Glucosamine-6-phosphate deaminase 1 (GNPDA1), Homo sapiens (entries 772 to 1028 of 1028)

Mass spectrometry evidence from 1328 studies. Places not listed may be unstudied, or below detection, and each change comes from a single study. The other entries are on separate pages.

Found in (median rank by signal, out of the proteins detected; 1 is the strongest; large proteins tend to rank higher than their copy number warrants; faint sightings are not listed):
  astrocytes (Homo sapiens with Human immunodeficiency virus 1 with Severe acute respiratory syndrome coronavirus 2): #3300 of 5600 (1 study)
  AC16 cells (Homo sapiens with Severe acute respiratory syndrome coronavirus 2): #3000 of 4400 (1 study)
  KG-1a cells: #3500 of 6000 (1 study)
  AML cells: #3900 of 6000 (3 studies, 620 to 4000)
  PEO1 cells: #4100 of 6300 (1 study)
  EOL-1 cells: #4000 of 5900 (1 study)
  KBM-7 cells: #5000 of 7500 (1 study)
  OV231 cells: #5000 of 7200 (1 study)

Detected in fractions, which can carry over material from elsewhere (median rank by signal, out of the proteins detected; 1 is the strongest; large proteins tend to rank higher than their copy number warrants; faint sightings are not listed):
  RKO cells, culture medium: #100 of 2200 (1 study)
  LS1034 cells, culture medium: #230 of 5700 (1 study)
  SW480 cells, culture medium: #210 of 3700 (2 studies, 100 to 320)
  Brodmann area 39 cortex, sarkosyl-insoluble fraction: #130 of 1200 (1 study)
  hippocampus, lysis buffer extract: #260 of 4300 (1 study)
  blood, depleted of abundant proteins: #160 of 1100 (1 study)
  HPDE H6c7 cells, culture medium: #110 of 510 (1 study)
  HEK293F cells, cytoplasm: #440 of 5700 (1 study)
  HPDE cells, culture medium: #260 of 2000 (1 study)
  HEK293F cells, cytosol: #350 of 2900 (1 study)
  endometrial stromal cells, culture medium: #160 of 620 (1 study)
  LoVo cells, culture medium: #310 of 2100 (1 study)
  Caco-2 cells, culture medium: #310 of 2100 (2 studies, 280 to 340)
  PLB-985 cells, extracellular vesicles: #270 of 1500 (1 study)
  Jurkat cells, extracellular vesicles: #480 of 4600 (1 study)
  MHCC97L cells, culture medium: #240 of 1100 (1 study)
  IMR-90 cells, soluble fraction: #620 of 7100 (1 study)
  PLB-985 cells, extracellular vesicles (Homo sapiens with Aspergillus fumigatus): #300 of 1500 (1 study)
  DiFi cells, supermeres: #260 of 1100 (2 studies, 150 to 370)
  HCT116 cells, culture medium: #390 of 2400 (2 studies, 360 to 420)
  colorectal cancer cell lines, culture medium: #510 of 4100 (1 study)
  MIA PaCa-2 cells, soluble fraction: #360 of 2000 (1 study)
  glioblastoma cells, culture medium: #400 of 2300 (2 studies, 140 to 650)
  white matter, extracellular vesicles: #480 of 3500 (1 study)
  foreskin fibroblasts, cytoplasm: #650 of 5900 (1 study)
  HS-5 cells, culture medium: #370 of 1900 (1 study)
  spinal microtissues, culture medium: #250 of 830 (1 study)
  pancreatic cancer cell lines, culture medium: #570 of 4100 (1 study)
  kidney organoids, cellular fraction: #580 of 4100 (1 study)
  H522 cells, culture medium: #320 of 1300 (1 study)
  neuroblastoma tumoroids, culture medium: #320 of 1200 (1 study)
  MIA PaCa-2 cells, culture medium: #460 of 2600 (2 studies, 380 to 550)
  fibroblasts, culture medium: #380 of 1700 (1 study)
  engineered vascular tissue, soluble extract: #840 of 8100 (1 study)
  THP-1 cells, culture medium: #430 of 2000 (1 study)
  pancreatic ductal adenocarcinoma cells, secretome: #540 of 3100 (1 study)
  lung cancer cell lines, culture medium: #630 of 4100 (1 study)
  retina, lysis buffer extract: #650 of 4400 (1 study)
  BEAS-2B cells, cytoplasm: #660 of 3800 (1 study)
  HBEC34-KT cells, culture medium: #760 of 5000 (1 study)
  iPSC-derived astrocytes, culture medium: #600 of 3100 (1 study)
  AsPC-1 cells, culture medium: #400 of 1300 (1 study)
  NGP cells, plasma membrane: #810 of 5500 (1 study)
  fetal cortex cerebroids, cellular CHAPS-soluble fraction: #580 of 2700 (1 study)
  hippocampus, RIPA buffer extract: #730 of 4200 (1 study)
  PC-3 cells, extracellular vesicles: #680 of 3600 (1 study)
  HT-29 cells, culture medium: #530 of 2200 (1 study)
  adipocytes, culture medium: #460 of 1600 (1 study)
  mesenchymal stromal cells, extracellular vesicles: #540 of 2200 (1 study)
  3D bone model, culture medium: #570 of 2300 (1 study)
  HEK293 cells, cytosol: #710 of 3500 (1 study)
  MDA-MB-231 cells, culture medium: #640 of 2800 (2 studies, 440 to 850)
  PANC-1 cells, culture medium: #570 of 2200 (2 studies, 430 to 710)
  colorectal cancer organoids, culture medium: #740 of 3700 (1 study)
  HEK293 cells, culture medium: #540 of 1900 (2 studies, 360 to 710)
  fibroblasts, cytosol (Homo sapiens with Murine respirovirus): #970 of 5900 (1 study)
  MEG-01 cells, secretome: #620 of 2300 (1 study)
  COLO 205 cells, culture medium: #610 of 2200 (1 study)
  myotubes, culture medium: #660 of 2500 (1 study)
  KM12L4a cells, culture medium: #700 of 2700 (1 study)
  fibroblasts, cytosol: #1000 of 6100 (1 study)
  vascular smooth muscle cells, extracellular vesicles: #830 of 3900 (1 study)
  amniotic fluid, extracellular vesicles: #870 of 4100 (2 studies, 700 to 1000)
  cancer-associated fibroblasts, culture medium: #870 of 4100 (1 study)
  HNSCC cell lines, culture medium: #750 of 3000 (1 study)
  HUVEC, culture medium: #770 of 3100 (1 study)
  spinal cord, synaptoneurosomes: #1000 of 5500 (1 study)
  HCT116 cells, cytoplasm: #790 of 3200 (1 study)
  MDA-MB-468 cells, culture medium: #700 of 2400 (1 study)
  MDA-MB-231 cells, cytosol: #930 of 4200 (1 study)
  angular gyrus, sarkosyl-insoluble fraction: #1300 of 7500 (1 study)
  IMR-5 cells, plasma membrane: #1000 of 4500 (1 study)
  neuroblastoma xenograft, plasma membrane: #1100 of 4300 (1 study)
  U2OS cells, mitochondrial membranes: #1000 of 3600 (1 study)
  retina, RIPA buffer extract: #1200 of 4600 (1 study)
  LAPC-4 cells, extracellular vesicles: #1300 of 5600 (1 study)
  HEK293 cells, soluble fraction: #1100 of 4200 (1 study)
  A549 cells, late endosomes (Homo sapiens with Influenza A virus): #1500 of 7200 (1 study)
  NLF cells, plasma membrane: #1200 of 4300 (1 study)
  K562 cells, NP-40-soluble fraction: #1300 of 5400 (1 study)
  nasal epithelial cells, mucus: #1200 of 4000 (1 study)
  bronchial epithelial cells, mucus: #1200 of 4000 (1 study)
  SK-N-BE(2)-C cells, plasma membrane: #1300 of 4900 (1 study)
  A549 cells, early endosomes (Homo sapiens with Influenza A virus): #2000 of 7400 (1 study)

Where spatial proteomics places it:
  cytosol: U2OS cells, Flp-In 293 cells, HEK293 cells, SGBS preadipocytes, iNeurons, iPSC-CMs, CFBE41o- cells, A549 cells

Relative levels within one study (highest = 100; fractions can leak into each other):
  pleura cancer cell lines 100, thyroid cancer cells 81, kidney cancer cell lines 65, skin cancer cell lines 59, down to upper aerodigestive tract cancer cell lines 27
  induced pluripotent stem cells 100, neural progenitor cells 96, cortical neurons 48
  Kupffer cells 100, liver sinusoidal endothelial cells 27, hepatic stellate cells 18
  foreskin fibroblasts 100, induced pluripotent stem cells 61, embryoid bodies 55
  RKO cells 100, induced pluripotent stem cells 37, HT-29 cells 24
  PLB-985 cells 100, Kasumi-1 cells 71, OCI-AML5 cells 64, PL-21 cells 50, down to NB4 cells 3
  SH-4 cells 100, SK-MEL-3 cells 88, G-361 cells 78, A375 cells 65, down to RPMI-7951 cells 25
  COG-LL-355h cells 100, MOLT-4 cells 69, DND-41 cells 66, MOLT-3 cells 63, down to COG-LL-394h cells 6
  COR-L24 cells 100, TT cells 76, KYSE-270 cells 65, SU.86.86 cells 41
  HLE cells 100, HuH-6 cells 88, PLC/PRF/5 cells 79, HuH-1 cells 66, down to Huh7 cells 29
  SK-MEL-2 cells 100, SK-MEL-147 cells 55, Jurkat cells 53, BLM cells 50, down to MCF7 cells 22
  U266 cells extracellular vesicles 100, MM.1S cells extracellular vesicles 62, H929 cells extracellular vesicles 4
  Panc 10.05 cells 100, MIA PaCa-2 cells 57, HPAC cells 50, PANC-1 cells 40, down to SW1990 cells 25
  RKO cells 100, HepG2 cells 59, Jurkat cells 45, GAMG cells 42, down to U2OS cells 10
  HLE cells 100, Huh-6 cells 87, PLC/PRF/5 cells 79, HuH-1 cells 67, down to Huh7 cells 29
  NCI-H1975 cells culture medium 100, NCI-H23 cells culture medium 71, NCI-H1437 cells culture medium 44
  GIN31 cells membranes 100, GIN8 cells membranes 68, astrocytes membranes 51, GIN28 cells membranes 41
  fractions of neural stem cells: cytosol 100, whole 82, nucleus 16
  fractions of MDA-MB-231 cells: large extracellular vesicles 100, blebbisomes 49, motile vesicles 41, small extracellular vesicles 14

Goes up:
  6 Gy irradiation (48 h) vs untreated, in PBRM1 knockout cells — human 1BR3-hTERT immortalized fibroblasts — 1.3-fold (n=2)
  thalidomide-degrader-resistant vs parental — human A1847 ovarian cancer cells — quantified only in Thal-resistant (n=4)
  bleomycin (60 ug/mL, 72 h) vs DMSO control — human A549 lung adenocarcinoma cells — 1.6-fold (n=5)
  SARS-CoV-2 infection (24 h) vs uninfected — human A549-ACE2 cells — 1.4-fold (n=2)
  COVID-19 patients vs healthy controls — high-abundance-protein-depleted serum from adult humans — 1.4-fold (n=7)
  SARS-CoV-2 infection (24 h) vs mock — human Calu-3 cells — 1.8-fold (n=3)
  hESC-macrophage engraftment vs no macrophages, day 3 — engineered cardiac microtissues from human embryonic stem cell-derived cardiomyocytes and fibroblasts — 3-fold (n=7)
  TWS119 (7 µmol/L) vs DMSO — chronically stimulated human primary CD8+ T cells expanded in culture — 1.6-fold (n=3)
  day 43 vs day 0 of differentiation — human cerebral organoids derived from stem cells — 1.3-fold (n=4)
  day 70 vs day 0 of differentiation — human cerebral organoids derived from stem cells — 1.4-fold (n=4)
  day 120 vs day 0 of differentiation — human cerebral organoids derived from stem cells — 1.6-fold (n=4)
  Torin plus ATR inhibitor vs Torin alone — cultured human cells (FamC set) — 1.4-fold (n=4)
  Torin plus ATR inhibitor vs Torin alone — cultured human cells (FamB set) — 1.6-fold (n=4)
  3D bioreactor vs 2D plate culture, exomeres — conditioned medium of human DiFi colorectal cancer cells — 2-fold (n=3)
  3D bioreactor vs 2D plate culture, supermeres — conditioned medium of human DiFi colorectal cancer cells — 2.3-fold (n=3)
  embryoid body differentiation vs undifferentiated stem cells — embryoid bodies differentiated from human H9 embryonic stem cells vs human H9 embryonic stem cells — 1.5-fold (n=3)
  ADAM12S overexpression vs ZsGreen control — human H1688 small cell lung cancer cells stably expressing ZsGreen — 1.5-fold (n=3)
  chloroquine vs untreated, both DDI2 knockout — human Hap1 cells — 1.4-fold (n=2)
  gefitinib-resistant HCC827/GR vs parental HCC827 — human HCC827 lung adenocarcinoma cells — 3.1-fold (n=3)
  Tip60 overexpression vs wild type — human HEK293 cells — 1.9-fold (n=3)
  cysteine-free medium vs complete medium (24 h) — human HEK293T cells — 1.6-fold (n=4)
  MG132 vs DMSO in cysteine-free medium — human HEK293T cells — 2.1-fold (n=4)
  14 days on 2D polystyrene vs day 0 — CD34-positive hematopoietic stem cells from mobilized peripheral blood of healthy donors, expanded in vitro — 2.3-fold (n=4)
  14 days on 3D PDMS scaffolds vs day 0 — CD34-positive hematopoietic stem cells from mobilized peripheral blood of healthy donors, expanded in vitro — 2.4-fold (n=4)
  day 12 of HC3X differentiation vs day 0 undifferentiated — human induced pluripotent stem cells undergoing hepatogenic differentiation — 2-fold (n=4)
  HNF4A DNA-binding domain deletion vs wild type, at day 16 — immature hepatocytes (day 16 of differentiation) derived from human embryonic stem cells — 1.6-fold (n=4)
  venetoclax-azacitidine resistant subline vs parental — human HL-60 acute myeloid leukemia cells — 2.2-fold (n=4)
  dengue virus 2 infection vs mock, in empty-vector control cells — human Huh7.5 hepatoma cells transduced with lentivirus — 1.9-fold (n=5)
  serum starvation (0.01% FBS, 1 day) vs complete medium — proliferative early-passage human IMR90 lung fibroblasts — 1.5-fold (n=3)
  induced hepatocytes vs iPSCs, both control — induced hepatocytes differentiated from human iPSCs in culture vs human induced pluripotent stem cells — 1.7-fold (n=5)
  day 8 vs day 0 of neuronal differentiation — H9 human embryonic stem cells differentiating into induced neurons by NGN2 induction — 1.6-fold (n=2)
  day 10 vs day 0 of neuronal differentiation — H9 human embryonic stem cells differentiating into induced neurons by NGN2 induction — 1.5-fold (n=2)
  day 12 vs day 0 of neuronal differentiation — H9 human embryonic stem cells differentiating into induced neurons by NGN2 induction — 1.4-fold (n=2)
  ATG12 knockout vs wild type — day-12 induced neurons derived from human H9 embryonic stem cells — 1.4-fold (n=3)
  differentiation day 1 (24 h) vs proliferating myoblasts (day -1) — immortalized human KM155C25 skeletal muscle satellite cells — 1.6-fold (n=3)
  differentiation day 2 (48 h) vs proliferating myoblasts (day -1) — immortalized human KM155C25 skeletal muscle satellite cells — 1.6-fold (n=3)
  differentiation day 3 (72 h) vs proliferating myoblasts (day -1) — immortalized human KM155C25 skeletal muscle satellite cells — 1.6-fold (n=3)
  differentiation day 4 (96 h) vs proliferating myoblasts (day -1) — immortalized human KM155C25 skeletal muscle satellite cells — 1.5-fold (n=3)
  lymphocyte-rich hepatocellular carcinoma vs adjacent normal tissue — formalin-fixed paraffin-embedded liver tissue from patients with hepatocellular carcinoma — 1.7-fold (n=13)
  severe alcohol-related hepatitis vs healthy liver — RIPA-soluble protein fraction of human liver tissue — 2.1-fold (n=11)
  severe alcohol-related hepatitis vs alcohol-related cirrhosis — RIPA-soluble protein fraction of human liver tissue — 1.6-fold (n=12)
  M1 macrophages vs monocytes — monocyte-derived myeloid cells from healthy human blood donors vs monocytes from healthy human blood donors — 3.2-fold (n=3)
  M2 macrophages vs monocytes — monocyte-derived myeloid cells from healthy human blood donors vs monocytes from healthy human blood donors — 3.3-fold (n=3)
  co-culture with neural progenitor cells vs spheroids alone — human MCF-7 breast cancer cells FACS-sorted from 3D spheroids — 1.5-fold (n=4)
  STARD7 shRNA knockdown vs control shRNA — human MCF7 breast cancer cells — 1.5-fold (n=3)
  radioresistant vs parental (radiosensitive) — human MDA-MB-231 triple-negative breast cancer cells — 1.9-fold (n=3)
  Plasmax vs DMEM culture medium — human MDA-MB-231BR breast cancer cells — quantified only in Plasmax (n=3)
  JPH203 plus MK-2206 vs JPH203 alone — human MIA PaCa-2 pancreatic cancer cells — 1.3-fold (n=3)
  M2a (M-CSF, then IL-4 and IL-13) vs M1 (GM-CSF, then LPS and IFN-γ) — primary human monocyte-derived macrophages differentiated in vitro from blood CD14+ monocytes — 3.6-fold (n=4)
  M2c (M-CSF, then IL-10) vs M1 (GM-CSF, then LPS and IFN-γ) — primary human monocyte-derived macrophages differentiated in vitro from blood CD14+ monocytes — 4.1-fold (n=4)
  RMC-7977 (168 h) vs DMSO — human PANC-1 pancreatic cancer cells — 1.6-fold (n=3)
  pancreatic ductal adenocarcinoma vs normal — formalin-fixed paraffin-embedded pancreas tissue from people — 1.5-fold (n=9)
  JWJ-01-306 (3 days) vs DMSO — human pancreatic ductal adenocarcinoma cells — 1.8-fold (n=3)
  JWJ-01-306 (5 days) vs DMSO — human pancreatic ductal adenocarcinoma cells — 1.9-fold (n=3)
  STAU1 knockdown vs control — human RD embryonal rhabdomyosarcoma cells — 1.5-fold (n=3)
  erythrocytes vs circulating reticulocytes — human erythrocytes isolated from peripheral blood vs human circulating reticulocytes isolated from peripheral blood — 2.2-fold (n=4)
  day 18 vs day 0 of neuronal induction, 2D culture — human ReNcell neural stem cells differentiated into neurons — 1.5-fold (n=2)
  FLCN knockout vs FLCN wild-type — human RPTEC/TERT1 renal proximal tubular epithelial cells — 3.1-fold (n=3)
  differentiation for 10 days vs undifferentiated, wild type — human SH-SY5Y neuroblastoma cells — 2.5-fold (n=3)
  10-fold excess cysteine vs complete medium (24 h) — human SKBR3 cells — 1.5-fold (n=3)
  abrocitinib 4 weeks vs before treatment, lesional skin — skin tape strips from adults with moderate-to-severe atopic dermatitis, abrocitinib arm — 1.9-fold (n=11)
  chronic vs acute stimulation at day 6 — in vitro stimulated primary human T cells — 2-fold (n=3)
  early-onset Alzheimer's disease vs age-matched cognitively unimpaired younger controls — post-mortem middle temporal lobe grey matter from human donors — 2.2-fold (n=11)
  PMA-differentiated M0 macrophages vs undifferentiated THP-1 monocytes — PMA-differentiated human THP-1 macrophages vs human THP-1 cells — 3.3-fold (n=3)
  reconditioning with whole blood vs decellularized — tissue-engineered human veins — 1.6-fold (n=15)
  etoposide-resistant WERI-ETOR vs parental WERI-RB1 — human WERI-RB1 retinoblastoma cells — 4.1-fold (n=5)
  miR-141 overexpression vs scrambled control — human WPMY-1 prostate stromal cells — 1.5-fold (n=3)

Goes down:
  22Rv1 prostate cancer cells vs benign RWPE-1 cells, both in MEM — human 22Rv1 prostate cancer cells vs human RWPE-1 benign prostate epithelial cells — 2.6-fold (n=3)
  HIV-1 and SARS-CoV-2 co-infection vs mock — primary human brain astrocytes cultured from healthy cortical tissue — 1.3-fold (n=3)
  EBV infection (2 days) vs uninfected — primary B cells isolated from human peripheral blood and cultured — 1.3-fold (n=3)
  EBV infection (4 days) vs uninfected — primary B cells isolated from human peripheral blood and cultured — 1.3-fold (n=3)
  EBV infection (7 days) vs uninfected — primary B cells isolated from human peripheral blood and cultured — 1.5-fold (n=3)
  EBV infection (14 days) vs uninfected — primary B cells isolated from human peripheral blood and cultured — 1.8-fold (n=3)
  EBV infection (28 days) vs uninfected — primary B cells isolated from human peripheral blood and cultured — 1.6-fold (n=3)
  SARS-CoV-2 infection vs mock, both vehicle-treated — primary normal human bronchial epithelial cells (NHBE) grown in culture — 1.5-fold (n=6)
  neurons vs neural progenitor cells — cortical neurons differentiated from human induced pluripotent stem cells vs neural progenitor cells differentiated from human induced pluripotent stem cells — 2-fold (n=6)
  60 days of differentiation vs undifferentiated stem cells — human neocortex-derived neuroepithelial stem cell cultures — 1.6-fold (n=3)
  miR-34a vs negative control siRNA — human HEK293T cells — 1.3-fold (n=5)
  MG132 (from 2 h after infection) vs no MG132, in vaccinia virus infection at 12 h — human HFFF-TERT fibroblasts — 1.4-fold (n=3)
  FAM134A/B/C, TEX264 and CCPG1 quintuple knockout vs wild type — day-12 induced neurons derived from human H9 embryonic stem cells — 1.3-fold (n=3)
  CCPG1 loss added to FAM134A/B/C and TEX264 quadruple knockout (quintuple vs quadruple knockout) — day-12 induced neurons derived from human H9 embryonic stem cells — 1.3-fold (n=3)
  day 14 of neuronal induction vs undifferentiated iPSCs — human iPSC-derived cells carrying doxycycline-inducible NGN2, cultured feeder-free — 1.7-fold (n=3)
  day 60 vs day 5 of maturation, wild type — human iPSC-derived cardiomyocytes — 2.1-fold (n=3)
  day 60 vs day 5 of maturation, cTnC D65A mutant — human iPSC-derived cardiomyocytes — 1.9-fold (n=3)
  day 7 of neuronal differentiation vs undifferentiated iPSCs — human KOLF2.1J iPSCs differentiated into neurons in culture — 2.2-fold (n=5)
  day 10 of neuronal differentiation vs undifferentiated iPSCs — human KOLF2.1J iPSCs differentiated into neurons in culture — 1.6-fold (n=5)
  day 21 of neuronal differentiation vs undifferentiated iPSCs — human KOLF2.1J iPSCs differentiated into neurons in culture — 1.7-fold (n=5)
  day 28 of neuronal differentiation vs undifferentiated iPSCs — human KOLF2.1J iPSCs differentiated into neurons in culture — 1.7-fold (n=5)
  day 5 vs day 0 of doxycycline-induced NGN3 differentiation — human NGN3-inducible iPSC-derived neurons (NGN3m line) differentiated in culture — 1.7-fold (n=3)
  day 5 vs day 3 of doxycycline-induced NGN3 differentiation — human NGN3-inducible iPSC-derived neurons (NGN3m line) differentiated in culture — 1.7-fold (n=3)
  day 4 of differentiation vs day 0 iPSCs — human Ff-I01 iPSCs differentiated into hepatocyte-like cells in 2D culture — 1.5-fold (n=2)
  day 7 of differentiation vs day 0 iPSCs — human Ff-I01 iPSCs differentiated into hepatocyte-like cells in 2D culture — 3-fold (n=3)
  day 9 of differentiation vs day 0 iPSCs — human Ff-I01 iPSCs differentiated into hepatocyte-like cells in 2D culture — 1.9-fold (n=3)
  day 11 of differentiation vs day 0 iPSCs — human Ff-I01 iPSCs differentiated into hepatocyte-like cells in 2D culture — 2.4-fold (n=3); this study has 3 more such comparisons
  chronic BRAF-inhibitor resistant vs parental, both DMSO-treated — human K029A melanoma cells — 1.4-fold (n=3)
  lung adenocarcinoma vs matched adjacent normal lung — surgically resected lung tissue from lung adenocarcinoma patients — 9.3-fold (n=22)
  classical Hodgkin lymphoma cells vs germinal centre B cells — laser-microdissected cells from FFPE lymph node tissue of a patient with composite lymphoma — 2.7-fold (n=4, technical repeats)
  formalin-fixed paraffin-embedded vs fresh frozen preservation — WHO grade I meningioma tumour tissue from patients — 1.9-fold (n=8)
  PMA (96 h) vs untreated — human MO3.13 oligodendroglial cell line — 1.8-fold (n=3)
  M1 polarization (LPS + IFN-gamma) vs M2 polarization (IL-4 + IL-13) — in vitro polarized macrophages derived from blood monocytes of healthy donors — 2.6-fold (n=3)
  DOT1L inhibitor plus EZH2 inhibitor vs DMSO — human OCI-Ly18 diffuse large B cell lymphoma cells — 1.5-fold (n=4)
  500 nM brequinar (7 days) vs DMSO — human PaTu-8902 pancreatic cancer cells — 1.3-fold (n=3)
  long-term zinc treatment vs untreated — human PC-3 prostate cancer cells — 2-fold (n=3)
  DYRK1A knockdown (doxycycline 72 h) vs same cells without doxycycline — human U251 glioblastoma cells carrying doxycycline-inducible shRNA — 1.9-fold (n=3)
  DYRK1A shRNA vs scramble control, both with doxycycline for 72 h — human U251 glioblastoma cells carrying doxycycline-inducible shRNA — 1.7-fold (n=3)

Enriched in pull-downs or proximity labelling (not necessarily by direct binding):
  FLAG-AK2 pull-down vs empty vector pull-down, both SDA crosslinked in cells — anti-FLAG pull-downs from human 293 cells transfected with FLAG-AK2 vs anti-FLAG pull-downs from human 293 cells transfected with empty vector — 2.1-fold (n=3)
  CLN3-HA pull-down under starvation vs control pull-down — anti-HA immunoprecipitates from human ARPE19 cells with doxycycline-inducible CLN3-HA — quantified only in CLN3 starved (n=3)
  wild-type ZFP36L1-APEX2 pull-down vs GFP-APEX2 control — streptavidin pull-downs of APEX2-labelled proteins from human HEK293T cells expressing APEX2 fusion constructs — 2.3-fold (n=3)
  UltraID-MALT1 wild type vs UltraID-P2A-MALT1 control — streptavidin pull-downs of biotin-labelled proteins from MALT1-knockout Jurkat cells reconstituted with UltraID constructs — quantified only in UltraID-MALT1 wt (n=3)
  3D spheres enriched for cancer stem cells vs adherent 2D culture — primary high-grade serous ovarian cancer cells derived from patient ascites and cultured ex vivo — 2.6-fold (n=10)
  APEX2-CCNF biotinylation with biotin-phenol vs without biotin-phenol — streptavidin pull-downs from human SH-SY5Y cells stably expressing myc-APEX2-CCNF — quantified only in with biotin-phenol (n=3)
  OB-b3 probe (1 µM) vs null probe (20 µM) — biotin-azide Neutravidin pull-downs of photo-crosslinked probe-labelled proteins from human SJSA-1 cells — quantified only in OB-b3 probe (n=4)
  OP-1 probe (10 µM) vs null probe (20 µM) — biotin-azide Neutravidin pull-downs of photo-crosslinked probe-labelled proteins from human SJSA-1 cells — quantified only in OP-1 probe (n=4)
  G3BP1-APEX vs NES-APEX pull-down, both with QUMA-1 and arsenate stress — streptavidin pull-downs of APEX-biotinylated proteins from tetracycline-induced human U2OS cells under sodium arsenate stress — 2.9-fold (n=4)
  FRS2-APEX2 pull-down vs FRS2-mNeonGreen no-APEX control, in serum-free medium — streptavidin pull-downs of biotin-phenol-labeled proteins from human UW228 medulloblastoma cells expressing FRS2 fusions — quantified only in APEX2 serum-free (n=3)

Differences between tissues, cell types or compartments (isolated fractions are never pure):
  immune-enriched vs tumor-enriched cellular neighborhood — archival FFPE triple-negative breast cancer tissue, laser-microdissected cellular neighborhoods — 1.6-fold higher (n=4)
  CAF secretome vs colorectal cancer cell secretome — Homo sapiens culture medium — 1.5-fold lower (n=9)
  nucleus vs cytosol, resting cells — Homo sapiens CD4+ T cells — 5.2-fold lower (n=3)
  membrane/organelle fraction vs cytosol, resting cells — Homo sapiens CD4+ T cells — 3.4-fold lower (n=3)
  CD8+ T cells vs B cells — Homo sapiens — quantified only in CD8 T cells (n=4)
  isolated cerebral vessels vs bulk cortical tissue — cortical brain tissue of healthy adult humans — 3.5-fold lower (n=4)
  exomeres vs extracellular vesicle pellet, 2D culture — conditioned medium of human DiFi colorectal cancer cells — quantified only in Exomere 2D (n=3)
  supermeres vs extracellular vesicle pellet, 2D culture — conditioned medium of human DiFi colorectal cancer cells — quantified only in Supermere 2D (n=3)
  exomeres vs extracellular vesicle pellet, 3D culture — conditioned medium of human DiFi colorectal cancer cells — 5.1-fold higher (n=3)
  supermeres vs extracellular vesicle pellet, 3D culture — conditioned medium of human DiFi colorectal cancer cells — 3.5-fold higher (n=3)
  fibroblastic foci vs IPF alveoli — laser-capture microdissected formalin-fixed lung tissue from humans — 2.1-fold lower (n=12)
  fibroblasts vs iPSCs — Homo sapiens — 1.6-fold higher (n=3)
  nuclear vs cytoplasmic fraction, mock-infected — Homo sapiens foreskin fibroblasts — 11-fold lower (n=3)
  HBMEC/ciB vs hCMEC/D3 plasma membrane — Homo sapiens plasma membrane — 1.6-fold higher (n=3)
  nuclear fraction vs cytoplasmic fraction — Homo sapiens HEK293F cells — 5.2-fold lower (n=4)
  HLE cells vs PH5CH hepatocytes — Homo sapiens — 2.2-fold higher (n=3)
  Huh-7 Lunet hepatoma cells vs HEK293 cells — Homo sapiens — 1.7-fold higher (n=4)
  MoVes vs small EVs — extracellular vesicles from human MDA-MB-231 breast cancer cells — 3-fold higher (n=3)
  nucleus vs whole cell input — human neural stem cells — 4.7-fold lower (n=4)
  nucleus vs cytosol — human neural stem cells — 5.9-fold lower (n=4)
  hSYN1::dTomato+ neurons vs SOX2::EGFP+ progenitors at day 40 — Homo sapiens — 1.4-fold lower (n=3)
  hSYN1::dTomato+ neurons vs SOX2::EGFP+ progenitors at day 60 — Homo sapiens — 1.4-fold lower (n=3)
  islets vs exocrine tissue, non-pregnant — Homo sapiens — 1.6-fold higher (n=6)
  stroma vs tumor epithelium — Homo sapiens — 1.6-fold higher (n=15)
  regulatory T cells vs conventional CD4+ T cells — Homo sapiens — 1.6-fold lower (n=3)
  RKO cells vs iPSCs — Homo sapiens — 2.5-fold higher (n=3)
  small extracellular vesicles vs cell lysate — human SW480 colorectal cancer cells — 1.6-fold higher (n=3)
  large extracellular vesicles vs cell lysate — human SW480 colorectal cancer cells — 1.8-fold higher (n=3)
  large extracellular vesicles vs cell lysate — human SW620 colorectal cancer cells — 1.9-fold higher (n=3)
  whole adipose tissue vs stromal vascular fraction — Homo sapiens — 1.8-fold lower (n=7)